Plasmodium falciparum RING-type E3 ubiquitin transferase (PF3D7_1233600)

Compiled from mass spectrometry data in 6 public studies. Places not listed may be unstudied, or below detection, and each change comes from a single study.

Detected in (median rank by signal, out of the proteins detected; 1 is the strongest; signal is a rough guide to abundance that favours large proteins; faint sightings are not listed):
cultured cells: no. 1300 of 3800 (2 studies)
asexual blood stage (Plasmodium falciparum with Homo sapiens): no. 1700 of 5900 (1 study)
gametocytes: no. 1700 of 4300 (1 study)
stage V gametocytes: no. 1300 of 2300 (1 study)
cultured cells (Plasmodium falciparum with Homo sapiens): no. 1700 of 2500 (1 study)

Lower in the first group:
Plasmodium falciparum parasites in cultured human red blood cells, whole cell lysate; GID2 knockout vs wild type: 2-fold (n=5)

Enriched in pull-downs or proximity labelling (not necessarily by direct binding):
streptavidin pull-downs from schizont-stage Plasmodium falciparum NF54 parasites cultured in human erythrocytes; PfSAMS-GFP-BirA pull-down vs wild-type NF54 control pull-down: quantified only in PfSAMS BioID (n=3)